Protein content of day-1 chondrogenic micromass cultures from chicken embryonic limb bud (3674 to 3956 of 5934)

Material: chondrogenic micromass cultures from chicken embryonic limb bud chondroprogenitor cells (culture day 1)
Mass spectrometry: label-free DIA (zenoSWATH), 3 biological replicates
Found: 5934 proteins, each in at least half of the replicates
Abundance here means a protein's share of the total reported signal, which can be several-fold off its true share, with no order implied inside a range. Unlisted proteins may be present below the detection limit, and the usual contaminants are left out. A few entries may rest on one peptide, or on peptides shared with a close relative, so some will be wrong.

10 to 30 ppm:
Kinesin-like protein (A0A023PTR9); Transmembrane protein 63B (A0A1D5P415); THUMP domain-containing protein (A0A1D5P9S3); Sarcosine dehydrogenase (A0A1D5PUG2); Death inducer-obliterator 1 (A0A1L1RMI5); Uncharacterized protein (A0A3Q2TZR3); Uncharacterized protein (A0A3Q2U164); Uncharacterized protein (A0A3Q2U1W1); Limb and CNS expressed 1 like (A0A3Q2U702); DRBM domain-containing protein (A0A3Q2UBB9); Thymidylat_synt domain-containing protein (A0A3Q2UJS8); Uncharacterized protein (A0A3Q3B0J0); Uncharacterized protein (ACOT8); Uncharacterized protein (AGA); Alpha-1,3-glucosyltransferase (ALG8); AMMECR1 domain-containing protein (AMMECR1); Anaphase-promoting complex subunit 4 (ANAPC4); ANK_REP_REGION domain-containing protein (ANKRD46); Uncharacterized protein (ANKS1A); VWFA domain-containing protein (ANTXR1).
Rho-GAP domain-containing protein (ARHGAP11B); Uncharacterized protein (ARL15); Uncharacterized protein (ARL6IP1); Uncharacterized protein (ASAP1); Activating transcription factor 7-interacting protein 1 (ATF7IP); Autophagy-related protein 101 (ATG101); Autophagy protein 5 (ATG5); CUE domain-containing protein (AUP1); UDENN domain-containing protein (AVL9); Uncharacterized protein (B4GALT1); Uncharacterized protein (BAIAP2L1); Uncharacterized protein (C14H7orf26); Nuclear nucleic acid-binding protein C1D (C1D); DUF1741 domain-containing protein (C6H10orf76); Allograft inflammatory factor 1-like protein (C9ORF58); Uncharacterized protein (CAMSAP2); E3 ubiquitin-protein ligase CBL (CBL); Uncharacterized protein (CC2D1A); Coiled-coil domain-containing protein 167 (CCDC167); Uncharacterized protein (CCDC51).
Cyclin-T1 (CCNT1); Uncharacterized protein (CD2AP); TPR_REGION domain-containing protein (CDC16); CDC37_M domain-containing protein (CDC37L1); Uncharacterized protein (CERCAM); Uncharacterized protein (CETN1); Hexosyltransferase (CHSY1); Collagen alpha-1(XIV) chain (COL14A1); C1q domain-containing protein (COL8A2); COMM domain-containing protein 5 (COMMD5); Cleavage and polyadenylation specificity factor subunit 4 (CPSF4); Uncharacterized protein (CRELD1); Uncharacterized protein (CTSH); Cytochrome b561 domain-containing protein (CYB561D2); Cytochrome b5 reductase 4 (CYB5R4); Caspase 6 (D2XQ56); Disheveled-associated activator of morphogenesis 2 (DAAM2); DDHD domain-containing protein (DDHD1); Non-syndromic hearing impairment protein 5 homolog (DFNA5); DGCR8 microprocessor complex subunit (DGCR8).
GFO_IDH_MocA domain-containing protein (DHDH); Uncharacterized protein (DHX33); DIS3-like exonuclease 2 (DIS3L2); Sister chromatid cohesion protein DCC1 (DSCC1); DRBM domain-containing protein (DUS2); Uncharacterized protein (DVL2); Dynein light chain (DYNLL2); Dual-specificity kinase (DYRK1A); Uncharacterized protein (DYSF); Uncharacterized protein (E1C2L9); Ethylmalonyl-CoA decarboxylase (ECHDC1); alpha-1,2-Mannosidase (EDEM3); Uncharacterized protein (EGLN1); ELAV-like protein (ELAVL4); Uncharacterized protein (EML1); 2-phospho-D-glycerate hydro-lyase (ENO2); Histone acetyltransferase (EP300); Uncharacterized protein (EPS15); Uncharacterized protein (ERCC6L); EEF1A lysine and N-terminal methyltransferase (F1NNM3).
Rod_C domain-containing protein (F1NPK2); HEAT repeat-containing protein 6 (F1NTL3); Uncharacterized protein (FAM133B); Uncharacterized protein (FAM168A); MPN domain-containing protein (FAM175B); Uncharacterized protein (FAM32A); Uncharacterized protein (FBXW11); Bis(5'-adenosyl)-triphosphatase (FHIT); Uncharacterized protein (FHL2); Flotillin (FLOT2); Alpha-L-fucosidase (FUCA1); Polypeptide N-acetylgalactosaminyltransferase (GALNT10); Glutamyl-tRNA(Gln) amidotransferase subunit B, mitochondrial (GATB); 1,4-alpha-glucan branching enzyme (GBE1); Uncharacterized protein (GNAO1); Uncharacterized protein (GNAQ); Glucosamine 6-phosphate N-acetyltransferase (GNPNAT1); Glutathione peroxidase (GPX8); Uncharacterized protein (GRHPR); Uncharacterized protein (GRIP1).
Uncharacterized protein (GYG1); Uncharacterized protein (HACL1); Uncharacterized protein (HEATR3); HIT domain-containing protein (HINT1); Uncharacterized protein (HIP1R); Calponin-homology (CH) domain-containing protein (HOOK3); Uncharacterized protein (HPCA); E3 ubiquitin-protein ligase (ITCH); Uncharacterized protein (ITSN1); Tyrosine-protein kinase (JAK1); Non-specific serine/threonine protein kinase (KALRN); Histone acetyltransferase (KAT7); Katanin p60 ATPase-containing subunit A1 (KATNA1); LisH domain-containing protein (KIAA1468); Uncharacterized protein (KIAA2013); ANK_REP_REGION domain-containing protein (KIDINS220); Importin subunit alpha (KPNA6); LIM domain-containing protein 1 (LIMD1); LIM zinc-binding domain-containing protein (LIMD2); Uncharacterized protein (LOC107049496).
Glycogen [starch] synthase (LOC107050456); Uncharacterized protein (LOC107057318); Transmembrane protein 14C (LOC420860); U1-type domain-containing protein (LOC420992); Uncharacterized protein (LOC422151); Uridine/cytidine kinase (LOC776992); Mitogen-activated protein kinase (MAPK8); Uncharacterized protein (MCCC1); PKD_channel domain-containing protein (MCOLN1); Calcium uniporter regulatory subunit MCUb (MCUB); Mediator of RNA polymerase II transcription subunit 14 (MED14); Mediator of RNA polymerase II transcription subunit 18 (MED18); PDDEXK_1 domain-containing protein (MGME1); Adenylyltransferase and sulfurtransferase MOCS3 (MOCS3); Uncharacterized protein (MPDZ); Uncharacterized protein (MPHOSPH8); Uncharacterized protein (MRPL53); Uncharacterized protein (MRPS18A); Myb/SANT-like DNA-binding domain-containing protein 2 (MSANTD2); Myosin regulatory light chain 2, skeletal muscle isoform (MYLPF).
Uncharacterized protein (MYO1E); Unconventional myosin-6 (MYO6); Uncharacterized protein (MYO9B); N-acetyltransferase domain-containing protein (NAT8); AAA domain-containing protein (NAV1); Uncharacterized protein (NCOR2); Protein arginine methyltransferase NDUFAF7 (NDUFAF7); Neurofibromin (NF1); Nuclear factor NF-kappa-B p100 subunit (NFKB2); Uncharacterized protein (NHLRC3); 60S ribosomal export protein NMD3 (NMD3); Nnf1 protein (Nnf1/PMF1); Uncharacterized protein (NUBPL); CS domain-containing protein (NUDCD2); Nudix hydrolase domain-containing protein (NUDT9); Rabaptin-5 (O42351); ORM1-like protein (ORMDL2); DNA topoisomerase I (P79994); Non-specific serine/threonine protein kinase (PAK4); AKAP2_C domain-containing protein (PALM2AKAP2).
PAX transactivation activation domain-interacting protein (PAXIP1); Phosducin domain-containing protein (PDCL); Platelet-derived growth factor receptor alpha (PDGFRA); Receptor protein-tyrosine kinase (PDGFRB); 3-phosphoinositide-dependent protein kinase 1 (PDPK1); Uncharacterized protein (PEF1); Geranylgeranyl transferase type I subunit beta (PGGT1B); Uncharacterized protein (PIGU); Phosphatidylinositol-4-phosphate 3-kinase (PIK3C2A); Phosphatidylinositol-4,5-bisphosphate 3-kinase (PIK3CA); Ribonuclease P (POP5); Uncharacterized protein (PPP1R2); PR domain zinc finger protein 10 (PRDM10); Uncharacterized protein (PRKCDBP); TPR_REGION domain-containing protein (PRMT9); PrdX deacylase domain-containing protein 1 (PRORSD1P); PRP18 homolog (PRPF18); BAT2_N domain-containing protein (PRRC2B); Presenilin (PSEN1); TYR_PHOSPHATASE_2 domain-containing protein (PTP4A1).
Uncharacterized protein (PURG); Glutaminyl-tRNA synthetase (QARS); Uncharacterized protein (RAB11FIP1); Uncharacterized protein (RABEP1); Rab GTPase-activating protein 1-like (RABGAP1L); Rap-GAP domain-containing protein (RALGAPB); Uncharacterized protein (RAVER2); U-box domain-containing protein (RCJMB04_11c15); PPM-type phosphatase domain-containing protein (RCJMB04_15c17); Kinesin motor domain-containing protein (RCJMB04_1f15); Glutaminyl-tRNA synthetase (RCJMB04_22h1); non-specific serine/threonine protein kinase (RCJMB04_5c4); Transducin beta like 1X receptor 1 (RCJMB04_8j10); Syntrophin beta 1 (RCJMB04_8j5); Replication factor C subunit 1 (RCJMB04_9c6); WH2 domain-containing protein (RCJMB04_9m19); Uncharacterized protein (RERE); RNA exonuclease 4 (REXO4); RFX-type winged-helix domain-containing protein (RFX3); Telomere-associated protein RIF1 (RIF1).
Uncharacterized protein (RINT1); Uncharacterized protein (RIT1); Zinc finger protein 183 (RNF113B); Ribosomal_L7Ae domain-containing protein (RPP38); SMAP domain-containing protein (RSRC2); RWD domain-containing protein (RWDD4); Uncharacterized protein (SBNO2); RING-type domain-containing protein (SCAF11); AB hydrolase-1 domain-containing protein (SERHL); Uncharacterized protein (SGCD); Uncharacterized protein (SHROOM2); NAD-dependent protein deacylase sirtuin-5, mitochondrial (SIRT5); SLAIN motif family member 2 isoform 1 (SLAIN2); Uncharacterized protein (SLC25A15); Uncharacterized protein (SLC33A1); Aa_trans domain-containing protein (SLC38A10); Uncharacterized protein (SLC39A10); AA_permease_C domain-containing protein (SLC7A3); Pre-mRNA-splicing factor SLU7 (SLU7); Stromal membrane-associated protein 2 (SMAP2).
SWIB domain-containing protein (SMARCD3); Vacuolar-sorting protein SNF8 (SNF8); Uncharacterized protein (SNTB2); Sorting nexin-30 (SNX30); Uncharacterized protein (SON); Uncharacterized protein (SORBS1); PKD domain-containing protein (SORCS2); Vesicle-fusing ATPase (SPATA5); UDENN domain-containing protein (ST5); Signal transducing adapter molecule 2 (STAM2); Uncharacterized protein (STAU1); t-SNARE coiled-coil homology domain-containing protein (STX2); Uncharacterized protein (SUGP1); FGE-sulfatase domain-containing protein (SUMF2); BSD domain-containing protein (SYAP1); Pre-mRNA-splicing factor SYF2 (SYF2); TAF domain-containing protein (TAF6L); Uncharacterized protein (TBC1D2); Uncharacterized protein (TBC1D9B); TANK binding kinase 1 (TBK1).
T-Box protein 4 (TBX4); HMG box domain-containing protein (TCF7L1); Uncharacterized protein (TCTEX1D2); Uncharacterized protein (TEX30); Uncharacterized protein (TJP2); ATP-dependent dihydroxyacetone kinase (TKFC); Uncharacterized protein (TLE3); Uncharacterized protein (TMEM164); Death domain-containing protein (TNFRSF14); Uncharacterized protein (TNS3); Torsin family 1 member B (TOR1B); TLC domain-containing protein (TRAM2); Trafficking protein particle complex subunit 11 (TRAPPC11); TPR_REGION domain-containing protein (TRAPPC12); Trafficking protein particle complex subunit 13 (TRAPPC13); Uncharacterized protein (TRAPPC2L); Uncharacterized protein (TRAPPC8); Tetratricopeptide repeat protein 38 (TTC38); Uncharacterized protein (TTL); Uncharacterized protein (TXLNG).
Ubiquitin-associated domain-containing protein 2 (UBAC2); UBC core domain-containing protein (UBE2G2); Uracil-DNA glycosylase (UNG); Ubiquitin carboxyl-terminal hydrolase 16 (USP16); Matrix-remodelling associated 5 (V9GW33); Uncharacterized protein (VPS8); Protein kinase domain-containing protein (VRK2); GRAM domain-containing protein (WBP2); WD repeat domain phosphoinositide-interacting protein 3 (WDR45B); Uncharacterized protein (WFS1); Uncharacterized protein (WHSC1); Histone-lysine N-methyltransferase NSD3 (WHSC1L1); WH2 domain-containing protein (WIPF2); Uncharacterized protein (XRCC4); Uncharacterized protein (YEATS2); Ubiquitin thioesterase OTU1 (YOD1); Uncharacterized protein (ZC2HC1A); Zinc finger CCCH domain-containing protein 14 (ZC3H14); Palmitoyltransferase (ZDHHC20); U1-type domain-containing protein (ZMAT2).
Uncharacterized protein (ZNF384); RING-type E3 ubiquitin transferase (ZNF598); Uncharacterized protein (ZNF618).